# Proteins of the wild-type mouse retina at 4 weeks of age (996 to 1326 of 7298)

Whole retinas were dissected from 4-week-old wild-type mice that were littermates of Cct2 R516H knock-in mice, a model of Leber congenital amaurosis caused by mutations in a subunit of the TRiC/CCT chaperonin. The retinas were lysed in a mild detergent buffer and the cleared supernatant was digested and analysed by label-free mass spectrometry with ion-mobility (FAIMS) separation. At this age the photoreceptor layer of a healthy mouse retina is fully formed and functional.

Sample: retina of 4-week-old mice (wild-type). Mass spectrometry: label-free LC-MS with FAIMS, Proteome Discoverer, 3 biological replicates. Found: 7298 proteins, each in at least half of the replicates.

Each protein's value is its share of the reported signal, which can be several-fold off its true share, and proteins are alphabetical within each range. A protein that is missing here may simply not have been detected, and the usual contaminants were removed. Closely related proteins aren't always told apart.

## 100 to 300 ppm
{"gene": "Aarsd1", "protein": "Alanyl-tRNA editing protein Aarsd1"}
{"gene": "Abcb7", "protein": "Iron-sulfur clusters transporter ABCB7, mitochondrial"}
{"gene": "Abcf1", "protein": "ATP-binding cassette sub-family F member 1"}
{"gene": "Abhd12", "protein": "Lysophosphatidylserine lipase ABHD12"}
{"gene": "Acad8", "protein": "Isobutyryl-CoA dehydrogenase, mitochondrial"}
{"gene": "Acat2", "protein": "Acetyl-CoA acetyltransferase, cytosolic"}
{"gene": "Afdn", "protein": "Afadin"}
{"gene": "Akap13", "protein": "A-kinase anchor protein 13"}
{"gene": "Akr7a2", "protein": "Aflatoxin B1 aldehyde reductase member 2"}
{"gene": "Aldh18a1", "protein": "Delta-1-pyrroline-5-carboxylate synthase"}
{"gene": "Ankrd46", "protein": "Ankyrin repeat domain-containing protein 46"}
{"gene": "Anxa1", "protein": "Annexin A1"}
{"gene": "Ap2s1", "protein": "AP-2 complex subunit sigma"}
{"gene": "Arid1a", "protein": "AT-rich interactive domain-containing protein 1A"}
{"gene": "Arl8b", "protein": "ADP-ribosylation factor-like protein 8B"}
{"gene": "Arpc4", "protein": "Actin-related protein 2/3 complex subunit 4"}
{"gene": "Atg7", "protein": "Ubiquitin-like modifier-activating enzyme ATG7"}
{"gene": "Atp1a2", "protein": "Sodium/potassium-transporting ATPase subunit alpha-2"}
{"gene": "Atp5mf", "protein": "ATP synthase F(0) complex subunit f, mitochondrial"}
{"gene": "Brsk2", "protein": "Serine/threonine-protein kinase BRSK2"}
{"gene": "Bub3", "protein": "Mitotic checkpoint protein BUB3"}
{"gene": "Cacybp", "protein": "Calcyclin-binding protein"}
{"gene": "Capn2", "protein": "Calpain-2 catalytic subunit"}
{"gene": "Cask", "protein": "Peripheral plasma membrane protein CASK"}
{"gene": "Cc2d1a", "protein": "Coiled-coil and C2 domain-containing protein 1A"}
{"gene": "Cdc42", "protein": "Cell division control protein 42 homolog"}
{"gene": "Cds1", "protein": "Phosphatidate cytidylyltransferase 1"}
{"gene": "Cmpk1", "protein": "UMP-CMP kinase"}
{"gene": "Cntn1", "protein": "Contactin-1"}
{"gene": "Cops4", "protein": "COP9 signalosome complex subunit 4"}
{"gene": "Cops6", "protein": "COP9 signalosome complex subunit 6"}
{"gene": "Coro2b", "protein": "Coronin-2B"}
{"gene": "Cpsf6", "protein": "Cleavage and polyadenylation specificity factor subunit 6"}
{"gene": "Cryba2", "protein": "Beta-crystallin A2"}
{"gene": "Cryba4", "protein": "Beta-crystallin A4"}
{"gene": "Dhx9", "protein": "ATP-dependent RNA helicase A"}
{"gene": "Dis3", "protein": "Exosome complex exonuclease RRP44"}
{"gene": "Dnaja1", "protein": "DnaJ homolog subfamily A member 1"}
{"gene": "Dnajc11", "protein": "DnaJ homolog subfamily C member 11"}
{"gene": "Dnmt1", "protein": "DNA (cytosine-5)-methyltransferase 1"}
{"gene": "Dynll1", "protein": "Dynein light chain 1, cytoplasmic"}
{"gene": "Echs1", "protein": "Enoyl-CoA hydratase, mitochondrial"}
{"gene": "Edc4", "protein": "Enhancer of mRNA-decapping protein 4"}
{"gene": "Ehbp1", "protein": "EH domain-binding protein 1"}
{"gene": "Ehd1", "protein": "EH domain-containing protein 1"}
{"gene": "Eif3e", "protein": "Eukaryotic translation initiation factor 3 subunit E"}
{"gene": "Eif4a3", "protein": "Eukaryotic initiation factor 4A-III"}
{"gene": "Eif5b", "protein": "Eukaryotic translation initiation factor 5B"}
{"gene": "Etfa", "protein": "Electron transfer flavoprotein subunit alpha, mitochondrial"}
{"gene": "Etfb", "protein": "Electron transfer flavoprotein subunit beta"}
{"gene": "Etnk1", "protein": "Ethanolamine kinase 1"}
{"gene": "Fcsk", "protein": "L-fucose kinase"}
{"gene": "Fhip1b", "protein": "FHF complex subunit HOOK-interacting protein 1B"}
{"gene": "Fubp1", "protein": "Far upstream element-binding protein 1"}
{"gene": "Gak", "protein": "Cyclin-G-associated kinase"}
{"gene": "Gde1", "protein": "Glycerophosphodiester phosphodiesterase 1"}
{"gene": "Git1", "protein": "ARF GTPase-activating protein GIT1"}
{"gene": "Glmn", "protein": "Glomulin"}
{"gene": "Gnaz", "protein": "Guanine nucleotide-binding protein G(z) subunit alpha"}
{"gene": "Gnb2", "protein": "Guanine nucleotide-binding protein G(I)/G(S)/G(T) subunit beta-2"}
{"gene": "Gnl1", "protein": "Guanine nucleotide-binding protein-like 1"}
{"gene": "Grhpr", "protein": "Glyoxylate reductase/hydroxypyruvate reductase"}
{"gene": "Gria2", "protein": "Glutamate receptor 2"}
{"gene": "Gsk3b", "protein": "Glycogen synthase kinase-3 beta"}
{"gene": "Hba", "protein": "Hemoglobin subunit alpha"}
{"gene": "Hnrnpa1", "protein": "Heterogeneous nuclear ribonucleoprotein A1"}
{"gene": "Hnrnpl", "protein": "Heterogeneous nuclear ribonucleoprotein L"}
{"gene": "Hsd17b12", "protein": "Very-long-chain 3-oxoacyl-CoA reductase"}
{"gene": "Inpp4a", "protein": "Inositol polyphosphate-4-phosphatase type I A"}
{"gene": "Iqgap1", "protein": "Ras GTPase-activating-like protein IQGAP1"}
{"gene": "Kif3b", "protein": "Kinesin-like protein KIF3B"}
{"gene": "Klc3", "protein": "Kinesin light chain 3"}
{"gene": "Klhl2", "protein": "Kelch-like protein 2"}
{"gene": "Lasp1", "protein": "LIM and SH3 domain protein 1"}
{"gene": "Mapk3", "protein": "Mitogen-activated protein kinase 3"}
{"gene": "Mat2a", "protein": "S-adenosylmethionine synthase isoform type-2"}
{"gene": "Metap2", "protein": "Methionine aminopeptidase 2"}
{"gene": "Mettl3", "protein": "N(6)-adenosine-methyltransferase catalytic subunit METTL3"}
{"gene": "Mink1", "protein": "Misshapen-like kinase 1"}
{"gene": "Mogs", "protein": "Mannosyl-oligosaccharide glucosidase"}
{"gene": "Mpst", "protein": "3-mercaptopyruvate sulfurtransferase"}
{"gene": "Msh6", "protein": "DNA mismatch repair protein Msh6"}
{"gene": "Msi1", "protein": "RNA-binding protein Musashi homolog 1"}
{"gene": "Mtcl3", "protein": "Microtubule cross-linking factor 3"}
{"gene": "Mylk", "protein": "Myosin light chain kinase, smooth muscle"}
{"gene": "Myof", "protein": "Myoferlin"}
{"gene": "Naa25", "protein": "N-alpha-acetyltransferase 25, NatB auxiliary subunit"}
{"gene": "Nampt", "protein": "Nicotinamide phosphoribosyltransferase"}
{"gene": "Ndufs3", "protein": "NADH dehydrogenase [ubiquinone] iron-sulfur protein 3, mitochondrial"}
{"gene": "Nup210", "protein": "Nuclear pore membrane glycoprotein 210"}
{"gene": "Osbp", "protein": "Oxysterol-binding protein 1"}
{"gene": "Pcca", "protein": "Propionyl-CoA carboxylase alpha chain, mitochondrial"}
{"gene": "Pcmtd2", "protein": "Protein-L-isoaspartate O-methyltransferase domain-containing protein 2"}
{"gene": "Pde12", "protein": "2',5'-phosphodiesterase 12"}
{"gene": "Pds5a", "protein": "Sister chromatid cohesion protein PDS5 homolog A"}
{"gene": "Pebp1", "protein": "Phosphatidylethanolamine-binding protein 1"}
{"gene": "Plch2", "protein": "1-phosphatidylinositol 4,5-bisphosphate phosphodiesterase eta-2"}
{"gene": "Polr2b", "protein": "DNA-directed RNA polymerase II subunit RPB2"}
{"gene": "Ppip5k1", "protein": "Inositol hexakisphosphate and diphosphoinositol-pentakisphosphate kinase 1"}
{"gene": "Ppp1cc", "protein": "Serine/threonine-protein phosphatase PP1-gamma catalytic subunit"}
{"gene": "Ppp6r3", "protein": "Serine/threonine-protein phosphatase 6 regulatory subunit 3"}
{"gene": "Prkar2b", "protein": "cAMP-dependent protein kinase type II-beta regulatory subunit"}
{"gene": "Prkcb", "protein": "Protein kinase C beta type"}
{"gene": "Prom1", "protein": "Prominin-1"}
{"gene": "Prpf6", "protein": "Pre-mRNA-processing factor 6"}
{"gene": "Prpsap2", "protein": "Phosphoribosyl pyrophosphate synthase-associated protein 2"}
{"gene": "Psmb1", "protein": "Proteasome subunit beta type-1"}
{"gene": "Psmd13", "protein": "26S proteasome non-ATPase regulatory subunit 13"}
{"gene": "Rap1b", "protein": "Ras-related protein Rap-1b"}
{"gene": "Rasgrf2", "protein": "Ras-specific guanine nucleotide-releasing factor 2"}
{"gene": "Rbbp4", "protein": "Histone-binding protein RBBP4"}
{"gene": "Rheb", "protein": "GTP-binding protein Rheb"}
{"gene": "Rnh1", "protein": "Ribonuclease inhibitor"}
{"gene": "Rpl13", "protein": "Large ribosomal subunit protein eL13"}
{"gene": "Rpl18", "protein": "Large ribosomal subunit protein eL18"}
{"gene": "Rpl18a", "protein": "Large ribosomal subunit protein eL20"}
{"gene": "Rpl26", "protein": "Large ribosomal subunit protein uL24"}
{"gene": "Rpl32", "protein": "Large ribosomal subunit protein eL32"}
{"gene": "Rps16", "protein": "Small ribosomal subunit protein uS9"}
{"gene": "RtcA", "protein": "RNA 3'-terminal phosphate cyclase"}
{"gene": "Samd11", "protein": "Sterile alpha motif domain-containing protein 11"}
{"gene": "Sec16a", "protein": "Protein transport protein Sec16A"}
{"gene": "Slc2a3", "protein": "Solute carrier family 2, facilitated glucose transporter member 3"}
{"gene": "Smap1", "protein": "Stromal membrane-associated protein 1"}
{"gene": "Snx27", "protein": "Sorting nexin-27"}
{"gene": "Srgap3", "protein": "SLIT-ROBO Rho GTPase-activating protein 3"}
{"gene": "Stk24", "protein": "Serine/threonine-protein kinase 24"}
{"gene": "Strn4", "protein": "Striatin-4"}
{"gene": "Stt3b", "protein": "Dolichyl-diphosphooligosaccharide--protein glycosyltransferase subunit STT3B"}
{"gene": "Synpr", "protein": "Synaptoporin"}
{"gene": "Tanc2", "protein": "Protein TANC2"}
{"gene": "Tfrc", "protein": "Transferrin receptor protein 1"}
{"gene": "Thumpd1", "protein": "THUMP domain-containing protein 1"}
{"gene": "Tmed2", "protein": "Transmembrane emp24 domain-containing protein 2"}
{"gene": "Trappc11", "protein": "Trafficking protein particle complex subunit 11"}
{"gene": "Trappc12", "protein": "Trafficking protein particle complex subunit 12"}
{"gene": "Tubb6", "protein": "Tubulin beta-6 chain"}
{"gene": "Ube2v1", "protein": "Ubiquitin-conjugating enzyme E2 variant 1"}
{"gene": "Ublcp1", "protein": "Ubiquitin-like domain-containing CTD phosphatase 1"}
{"gene": "Vamp2", "protein": "Vesicle-associated membrane protein 2"}
{"gene": "Vcpip1", "protein": "Deubiquitinating protein VCPIP1"}
{"gene": "Vps51", "protein": "Vacuolar protein sorting-associated protein 51 homolog"}
{"gene": "Wdr47", "protein": "WD repeat-containing protein 47"}
{"gene": "Wdr48", "protein": "WD repeat-containing protein 48"}
{"gene": "Xrn2", "protein": "5'-3' exoribonuclease 2"}

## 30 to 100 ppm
{"gene": "Abce1", "name": "ATP-binding cassette sub-family E member 1"}
{"gene": "Abhd16a", "name": "Phosphatidylserine lipase ABHD16A"}
{"gene": "Abi1", "name": "Abl interactor 1"}
{"gene": "Acbd3", "name": "Golgi resident protein GCP60"}
{"gene": "Acot11", "name": "Acyl-coenzyme A thioesterase 11"}
{"gene": "Add2", "name": "Beta-adducin"}
{"gene": "Agap1", "name": "Arf-GAP with GTPase, ANK repeat and PH domain-containing protein 1"}
{"gene": "Amer2", "name": "APC membrane recruitment protein 2"}
{"gene": "Ank1", "name": "Ankyrin-1"}
{"gene": "Apmap", "name": "Adipocyte plasma membrane-associated protein"}
{"gene": "Arhgef7", "name": "Rho guanine nucleotide exchange factor 7"}
{"gene": "Arih1", "name": "E3 ubiquitin-protein ligase ARIH1"}
{"gene": "Arl6", "name": "ADP-ribosylation factor-like protein 6"}
{"gene": "Arrb1", "name": "Beta-arrestin-1"}
{"gene": "Arvcf", "name": "Splicing regulator ARVCF"}
{"gene": "As3mt", "name": "Arsenite methyltransferase"}
{"gene": "Ate1", "name": "Arginyl-tRNA--protein transferase 1"}
{"gene": "Atp6ap1", "name": "V-type proton ATPase subunit S1"}
{"gene": "Bbs9", "name": "Protein PTHB1"}
{"gene": "Camsap1", "name": "Calmodulin-regulated spectrin-associated protein 1"}
{"gene": "Camsap2", "name": "Calmodulin-regulated spectrin-associated protein 2"}
{"gene": "Ccdc177", "name": "Coiled-coil domain-containing protein 177"}
{"gene": "Cdc37", "name": "Hsp90 co-chaperone Cdc37"}
{"gene": "Cdk1", "name": "Cyclin-dependent kinase 1"}
{"gene": "Chordc1", "name": "Cysteine and histidine-rich domain-containing protein 1"}
{"gene": "Clip1", "name": "CAP-Gly domain-containing linker protein 1"}
{"gene": "Cops3", "name": "COP9 signalosome complex subunit 3"}
{"gene": "Cops5", "name": "COP9 signalosome complex subunit 5"}
{"gene": "Coro7", "name": "Coronin-7"}
{"gene": "Cryz", "name": "Quinone oxidoreductase"}
{"gene": "Ctbp1", "name": "C-terminal-binding protein 1"}
{"gene": "Ctnna2", "name": "Catenin alpha-2"}
{"gene": "Ctnnd1", "name": "Catenin delta-1"}
{"gene": "Ctps1", "name": "CTP synthase 1"}
{"gene": "Cul4b", "name": "Cullin-4B"}
{"gene": "Ddi2", "name": "Protein DDI1 homolog 2"}
{"gene": "Ddx3x", "name": "ATP-dependent RNA helicase DDX3X"}
{"gene": "Dnajb6", "name": "DnaJ homolog subfamily B member 6"}
{"gene": "Dnajc5", "name": "DnaJ homolog subfamily C member 5"}
{"gene": "Dus3l", "name": "tRNA-dihydrouridine(47) synthase [NAD(P)(+)]-like"}
{"gene": "Dync1li2", "name": "Cytoplasmic dynein 1 light intermediate chain 2"}
{"gene": "Eef1d", "name": "Elongation factor 1-delta"}
{"gene": "Elmod2", "name": "ELMO domain-containing protein 2"}
{"gene": "Emc1", "name": "ER membrane protein complex subunit 1"}
{"gene": "Eml3", "name": "Echinoderm microtubule-associated protein-like 3"}
{"gene": "Etfdh", "name": "Electron transfer flavoprotein-ubiquinone oxidoreductase, mitochondrial"}
{"gene": "Fam98b", "name": "Protein FAM98B"}
{"gene": "Fdps", "name": "Farnesyl pyrophosphate synthase"}
{"gene": "Fkbp8", "name": "Peptidyl-prolyl cis-trans isomerase FKBP8"}
{"gene": "Fth1", "name": "Ferritin heavy chain"}
{"gene": "Fto", "name": "Alpha-ketoglutarate-dependent dioxygenase FTO"}
{"gene": "Galk2", "name": "N-acetylgalactosamine kinase"}
{"gene": "Gclc", "name": "Glutamate--cysteine ligase catalytic subunit"}
{"gene": "Gfpt1", "name": "Glutamine--fructose-6-phosphate aminotransferase [isomerizing] 1"}
{"gene": "Gldc", "name": "Glycine dehydrogenase (decarboxylating), mitochondrial"}
{"gene": "Gnas", "name": "Guanine nucleotide-binding protein G(s) subunit alpha isoforms short"}
{"gene": "Golga4", "name": "Golgin subfamily A member 4"}
{"gene": "Gpr37", "name": "Prosaposin receptor GPR37"}
{"gene": "Gtf3c4", "name": "General transcription factor 3C polypeptide 4"}
{"gene": "Gucy2f", "name": "Retinal guanylyl cyclase 2"}
{"gene": "Hdhd2", "name": "Haloacid dehalogenase-like hydrolase domain-containing protein 2"}
{"gene": "Heatr5b", "name": "HEAT repeat-containing protein 5B"}
{"gene": "Herc4", "name": "Probable E3 ubiquitin-protein ligase HERC4"}
{"gene": "Hmgb2", "name": "High mobility group protein B2"}
{"gene": "Hnrnph2", "name": "Heterogeneous nuclear ribonucleoprotein H2"}
{"gene": "Ifit3", "name": "Interferon-induced protein with tetratricopeptide repeats 3"}
{"gene": "Kif3a", "name": "Kinesin-like protein KIF3A"}
{"gene": "Kifap3", "name": "Kinesin-associated protein 3"}
{"gene": "Ksr1", "name": "Kinase suppressor of Ras 1"}
{"gene": "Llgl2", "name": "LLGL scribble cell polarity complex component 2"}
{"gene": "Lman2", "name": "Vesicular integral-membrane protein VIP36"}
{"gene": "Lmnb1", "name": "Lamin-B1"}
{"gene": "Lrrc59", "name": "Leucine-rich repeat-containing protein 59"}
{"gene": "Mcu", "name": "Calcium uniporter protein, mitochondrial"}
{"gene": "Mpdz", "name": "Multiple PDZ domain protein"}
{"gene": "Mthfd1l", "name": "Monofunctional C1-tetrahydrofolate synthase, mitochondrial"}
{"gene": "Nagk", "name": "N-acetyl-D-glucosamine kinase"}
{"gene": "Nans", "name": "N-acetylneuraminate-9-phosphate synthase"}
{"gene": "Nceh1", "name": "Neutral cholesterol ester hydrolase 1"}
{"gene": "Ndrg1", "name": "Protein NDRG1"}
{"gene": "Ndrg3", "name": "Protein NDRG3"}
{"gene": "Ndufb4", "name": "NADH dehydrogenase [ubiquinone] 1 beta subcomplex subunit 4"}
{"gene": "Ndufs7", "name": "NADH dehydrogenase [ubiquinone] iron-sulfur protein 7, mitochondrial"}
{"gene": "Nif3l1", "name": "NIF3-like protein 1"}
{"gene": "Nipsnap1", "name": "Protein NipSnap homolog 1"}
{"gene": "Nisch", "name": "Nischarin"}
{"gene": "Nudt21", "name": "Cleavage and polyadenylation specificity factor subunit 5"}
{"gene": "Otud7b", "name": "OTU domain-containing protein 7B"}
{"gene": "Papss1", "name": "Bifunctional 3'-phosphoadenosine 5'-phosphosulfate synthase 1"}
{"gene": "Pcyox1l", "name": "Prenylcysteine oxidase 1-like"}
{"gene": "Pdia6", "name": "Protein disulfide-isomerase A6"}
{"gene": "Pepd", "name": "Xaa-Pro dipeptidase"}
{"gene": "Pex5l", "name": "PEX5-related protein"}
{"gene": "Pfn2", "name": "Profilin-2"}
{"gene": "Pgm3", "name": "Phosphoacetylglucosamine mutase"}
{"gene": "Picalm", "name": "Phosphatidylinositol-binding clathrin assembly protein"}
{"gene": "Pigt", "name": "GPI-anchor transamidase component PIGT"}
{"gene": "Pip4k2c", "name": "Phosphatidylinositol 5-phosphate 4-kinase type-2 gamma"}
{"gene": "Plaa", "name": "Phospholipase A-2-activating protein"}
{"gene": "Plcb1", "name": "1-phosphatidylinositol 4,5-bisphosphate phosphodiesterase beta-1"}
{"gene": "Plec", "name": "Plectin"}
{"gene": "Pnp", "name": "Purine nucleoside phosphorylase"}
{"gene": "Polr2a", "name": "DNA-directed RNA polymerase II subunit RPB1"}
{"gene": "Ppa2", "name": "Inorganic pyrophosphatase 2, mitochondrial"}
{"gene": "Ppm1g", "name": "Protein phosphatase 1G"}
{"gene": "Ppm1h", "name": "Protein phosphatase 1H"}
{"gene": "Ppp2r5e", "name": "Serine/threonine-protein phosphatase 2A 56 kDa regulatory subunit epsilon isoform"}
{"gene": "Ppp3cb", "name": "Serine/threonine-protein phosphatase 2B catalytic subunit beta isoform"}
{"gene": "Prepl", "name": "Prolyl endopeptidase-like"}
{"gene": "Prkg1", "name": "cGMP-dependent protein kinase 1"}
{"gene": "Prodh", "name": "Proline dehydrogenase 1, mitochondrial"}
{"gene": "Psma2", "name": "Proteasome subunit alpha type-2"}
{"gene": "Psmd7", "name": "26S proteasome non-ATPase regulatory subunit 7"}
{"gene": "Ptbp2", "name": "Polypyrimidine tract-binding protein 2"}
{"gene": "Ptpa", "name": "Serine/threonine-protein phosphatase 2A activator"}
{"gene": "Pycr3", "name": "Pyrroline-5-carboxylate reductase 3"}
{"gene": "Pygl", "name": "Glycogen phosphorylase, liver form"}
{"gene": "Rab18", "name": "Ras-related protein Rab-18"}
{"gene": "Rab3gap1", "name": "Rab3 GTPase-activating protein catalytic subunit"}
{"gene": "Rabgap1", "name": "Rab GTPase-activating protein 1"}
{"gene": "Rbm14", "name": "RNA-binding protein 14"}
{"gene": "Rbm26", "name": "RNA-binding protein 26"}
{"gene": "Rdh11", "name": "Retinol dehydrogenase 11"}
{"gene": "Rgs6", "name": "Regulator of G-protein signaling 6"}
{"gene": "Rnf40", "name": "E3 ubiquitin-protein ligase BRE1B"}
{"gene": "Rpgrip1l", "name": "Protein fantom"}
{"gene": "Rpl10a", "name": "Large ribosomal subunit protein uL1"}
{"gene": "Rpl13a", "name": "Large ribosomal subunit protein uL13"}
{"gene": "Rpl14", "name": "Large ribosomal subunit protein eL14"}
{"gene": "Rpl19", "name": "Large ribosomal subunit protein eL19"}
{"gene": "Rpl21", "name": "Large ribosomal subunit protein eL21"}
{"gene": "Rpl34", "name": "Large ribosomal subunit protein eL34"}
{"gene": "Rplp0", "name": "Large ribosomal subunit protein uL10"}
{"gene": "Rps13", "name": "Small ribosomal subunit protein uS15"}
{"gene": "Rps15a", "name": "Small ribosomal subunit protein uS8"}
{"gene": "Rps27", "name": "Small ribosomal subunit protein eS27"}
{"gene": "Rps5", "name": "Small ribosomal subunit protein uS7"}
{"gene": "Rps6", "name": "Small ribosomal subunit protein eS6"}
{"gene": "Rps7", "name": "Small ribosomal subunit protein eS7"}
{"gene": "Rps8", "name": "Small ribosomal subunit protein eS8"}
{"gene": "Sar1b", "name": "Small COPII coat GTPase SAR1B"}
{"gene": "Scarb2", "name": "Lysosome membrane protein 2"}
{"gene": "Scfd1", "name": "Sec1 family domain-containing protein 1"}
{"gene": "Sec14l2", "name": "SEC14-like protein 2"}
{"gene": "Septin3", "name": "Neuronal-specific septin-3"}
{"gene": "Sirpa", "name": "Tyrosine-protein phosphatase non-receptor type substrate 1"}
{"gene": "Slc27a4", "name": "Long-chain fatty acid transport protein 4"}
{"gene": "Slc4a7", "name": "Sodium bicarbonate cotransporter 3"}
{"gene": "Slc6a6", "name": "Sodium- and chloride-dependent taurine transporter"}
{"gene": "Slc6a9", "name": "Sodium- and chloride-dependent glycine transporter 1"}
{"gene": "Smarcal1", "name": "SWI/SNF-related matrix-associated actin-dependent regulator of chromatin subfamily A-like protein 1"}
{"gene": "Sntb1", "name": "Beta-1-syntrophin"}
{"gene": "Sod1", "name": "Superoxide dismutase [Cu-Zn]"}
{"gene": "Srp54", "name": "Signal recognition particle subunit SRP54"}
{"gene": "Strap", "name": "Serine-threonine kinase receptor-associated protein"}
{"gene": "Syngr3", "name": "Synaptogyrin-3"}
{"gene": "Taok3", "name": "Serine/threonine-protein kinase TAO3"}
{"gene": "Tbcd", "name": "Tubulin-specific chaperone D"}
{"gene": "Tcea1", "name": "Transcription elongation factor A protein 1"}
{"gene": "Thnsl1", "name": "Threonine synthase-like 1"}
{"gene": "Tjp2", "name": "Tight junction protein 2"}
{"gene": "Tm9sf2", "name": "Transmembrane 9 superfamily member 2"}
{"gene": "Tm9sf3", "name": "Transmembrane 9 superfamily member 3"}
{"gene": "Tmem160", "name": "Transmembrane protein 160"}
{"gene": "Tmx2", "name": "Thioredoxin-related transmembrane protein 2"}
{"gene": "Top1", "name": "DNA topoisomerase 1"}
{"gene": "Trap1", "name": "Heat shock protein 75 kDa, mitochondrial"}
{"gene": "Trappc9", "name": "Trafficking protein particle complex subunit 9"}
{"gene": "Trim3", "name": "Tripartite motif-containing protein 3"}
{"gene": "Trio", "name": "Triple functional domain protein"}
{"gene": "Trip12", "name": "E3 ubiquitin-protein ligase TRIP12"}
{"gene": "Tsg101", "name": "Tumor susceptibility gene 101 protein"}
{"gene": "Twf1", "name": "Twinfilin-1"}
{"gene": "Ubr5", "name": "E3 ubiquitin-protein ligase UBR5"}
{"gene": "Ubxn6", "name": "UBX domain-containing protein 6"}
{"gene": "Usp19", "name": "Ubiquitin carboxyl-terminal hydrolase 19"}
{"gene": "Usp4", "name": "Ubiquitin carboxyl-terminal hydrolase 4"}
{"gene": "Vapb", "name": "Vesicle-associated membrane protein-associated protein B"}
{"gene": "Vps11", "name": "Vacuolar protein sorting-associated protein 11 homolog"}
{"gene": "Vps13c", "name": "Intermembrane lipid transfer protein VPS13C"}
{"gene": "Vps18", "name": "Vacuolar protein sorting-associated protein 18 homolog"}
{"gene": "Vps45", "name": "Vacuolar protein sorting-associated protein 45"}
{"gene": "Vwa5a", "name": "von Willebrand factor A domain-containing protein 5A"}
{"gene": "Vwa8", "name": "von Willebrand factor A domain-containing protein 8"}
{"gene": "Wdr35", "name": "WD repeat-containing protein 35"}
{"gene": "Wdr82", "name": "WD repeat-containing protein 82"}